**recN (DNA repair protein RecN) in Pseudomonas aeruginosa**

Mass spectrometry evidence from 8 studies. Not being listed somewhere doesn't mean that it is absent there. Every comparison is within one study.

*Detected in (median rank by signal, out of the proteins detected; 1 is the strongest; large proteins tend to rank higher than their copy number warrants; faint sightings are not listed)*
cultured cells (Pseudomonas aeruginosa with Pseudomonas phage phiKZ) [#1500 of 3300 (1 study)]
cultured cells [#1900 of 3300 (7 studies, 560 to 2500)]

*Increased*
Pseudomonas aeruginosa clinical isolate LESB58 grown in cation-adjusted Mueller-Hinton broth; hydrogen peroxide (2 h) vs untreated 2 h control: 3.1-fold (n=4)
Pseudomonas aeruginosa clinical isolate LESB58 grown in cation-adjusted Mueller-Hinton broth; carbenicillin (4 h) vs untreated 4 h control: 1.7-fold (n=4)
Pseudomonas aeruginosa clinical isolate LESlike1 grown in cation-adjusted Mueller-Hinton broth; hydrogen peroxide (2 h) vs untreated 2 h control: 12-fold (n=4)
Pseudomonas aeruginosa UCBPP-PA14 cells in MOPS minimal medium; nutrient-replete growth vs 48 h nitrogen starvation: 3.9-fold (n=4)

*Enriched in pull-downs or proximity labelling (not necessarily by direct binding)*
streptavidin enrichments of D3 probe-labelled proteins from Pseudomonas aeruginosa PAO1 cells; 10 µM D3 probe enrichment vs DMSO: 2.2-fold (n=4)